## Mus musculus Pias2, E3 SUMO-protein ligase PIAS2 [Q8C5D8]

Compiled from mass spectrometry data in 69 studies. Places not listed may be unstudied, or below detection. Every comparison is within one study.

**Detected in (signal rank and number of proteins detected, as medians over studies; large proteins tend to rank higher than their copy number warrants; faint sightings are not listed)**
• cardiac outflow tract | rank 1700 of 6200 (1 study)
• reticulocytes | rank 1200 of 1900 (1 study)
• pluripotent stem cells | rank 2400 of 7000 (1 study)
• testis | rank 3100 of 8600 (3 studies, 1600 to 4300)
• round spermatids | rank 2600 of 6100 (2 studies, 2400 to 2800)
• embryonic stem cells | rank 3000 of 5700 (16 studies, middle half 2700 to 3300)
• Hepa 1-6 cells | rank 3500 of 7800 (1 study)
• cortical GFP-negative cells | rank 2300 of 3200 (1 study)
• spermatocytes | rank 3300 of 7000 (1 study)
• CD8+ T cells | rank 3400 of 7100 (3 studies, 2800 to 5000)
• lung | rank 4100 of 9400 (2 studies, 2800 to 5400)
• neocortex | rank 3100 of 5100 (1 study)
• embryonic cerebral cortex | rank 3400 of 6200 (2 studies, 3300 to 3500)
• gastruloids | rank 3300 of 5000 (1 study)
• primary myoblasts | rank 3600 of 6000 (1 study)
• kidney | rank 4100 of 7800 (2 studies, 3900 to 4300)
• anterior presomitic mesoderm | rank 4000 of 7500 (1 study)
• somites | rank 4100 of 7500 (1 study)
• spermatogonia | rank 3800 of 5900 (2 studies, 3200 to 4300)
• muscle stem cells | rank 4000 of 6900 (1 study)
• cortical neurons | rank 4100 of 7000 (2 studies, 3400 to 4800)
• CGR8 cells | rank 3800 of 6000 (1 study)
• lymph node T cells | rank 4200 of 7000 (1 study)
• IMG microglial cells | rank 4400 of 7800 (2 studies, 3900 to 5000)
• posterior presomitic mesoderm | rank 4400 of 7400 (1 study)
• embryo head | rank 4700 of 7400 (1 study)
• Th2 cells | rank 4700 of 7200 (2 studies, 4500 to 4900)
• T cells | rank 4800 of 7400 (1 study)
• embryonic fibroblasts | rank 4700 of 6900 (3 studies, 4100 to 5500)
• lung fibroblasts | rank 4800 of 7100 (1 study)
• B cells | rank 4800 of 7000 (2 studies, 4400 to 5200)
• C2C12 cells | rank 5000 of 7200 (1 study)
• hepatoma cells | rank 5700 of 8600 (1 study)
• ovary | rank 5500 of 7900 (1 study)
• glomeruli | rank 6200 of 9700 (1 study)

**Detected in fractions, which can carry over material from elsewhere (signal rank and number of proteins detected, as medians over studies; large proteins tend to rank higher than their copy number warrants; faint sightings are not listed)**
• embryonic stem cells, chromatin | rank 1300 of 7900 (1 study)

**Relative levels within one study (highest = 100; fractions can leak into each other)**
• fractions of neural stem cells: nucleus 100, whole 45, cytosol 27

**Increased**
• 2i + LIF medium vs serum + LIF medium [chromatin purified by SPACE from 46C mouse embryonic stem cells]: 1.6-fold (n=2)
• cligosiban vs vehicle gel, both with imiquimod [back skin of adult mice]: 2.1-fold (n=6)

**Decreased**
• Compound 27 Elovl1 inhibitor (5 days) vs vehicle [cytoplasmic fraction of bone marrow cells from INR leukemic mice co-cultured with bone marrow endothelial cells]: 1.5-fold (n=3)
• CYLD-deficient vs wild-type, day 4 of reprogramming [mouse embryonic fibroblasts and early iPSC colonies during reprogramming with Yamanaka factors]: 1.5-fold (n=3)
• 72 h of epiblast-like cell induction vs untreated [mouse embryonic stem cells (E14TG2a) differentiated towards epiblast-like cells]: 1.6-fold (n=4)
• 96 h vs 0 h [mouse embryonic stem cell-derived gastruloids]: 1.8-fold (n=3)
• 4 weeks vs 1 week of age [kidney of C57BL/6J mice]: 1.5-fold (n=10)

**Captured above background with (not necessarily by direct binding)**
• HA-IKZF1 wild-type pull-down vs control cells pull-down [anti-HA pull-downs from mouse B3 pre-B cells]: quantified only in IKZF1 wild type (n=3)
• BirA*-LSD1 pull-down vs BirA*-NLS, before retinoic acid [streptavidin pull-downs from mouse embryonic stem cells stably expressing BirA* fusion proteins]: 2.4-fold (n=4)
• BirA*-LSD1 pull-down vs BirA*-NLS, retinoic acid for 24 h [streptavidin pull-downs from mouse embryonic stem cells stably expressing BirA* fusion proteins]: 3.6-fold (n=4)
• BirA*-LSD1 pull-down vs BirA*-NLS, retinoic acid for 66 h [streptavidin pull-downs from mouse embryonic stem cells stably expressing BirA* fusion proteins]: 6.6-fold (n=4)
• wild-type Morc3-3xFLAG rescue pull-down vs untagged control pull-down [anti-FLAG pull-downs from crosslinked chromatin of mouse embryonic stem cells]: quantified only in Morc3 wt rescue (n=3)

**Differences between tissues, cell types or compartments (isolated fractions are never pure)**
• nucleus vs whole cell input [mouse neural stem cells]: 2.2-fold higher (n=4)
• nucleus vs cytosol [mouse neural stem cells]: 3.4-fold higher (n=4)